# Hesperetin

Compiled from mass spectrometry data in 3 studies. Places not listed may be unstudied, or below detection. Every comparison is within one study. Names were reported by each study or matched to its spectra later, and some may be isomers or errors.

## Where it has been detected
fruit (Eriobotrya japonica) [1 study]
urine (Homo sapiens) [1 study]
feces (microbial community with Homo sapiens) [1 study]

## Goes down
week 4 vs week 1 after diagnosis, in stool of people with primary Clostridioides difficile infection: 3.8-fold (n=36)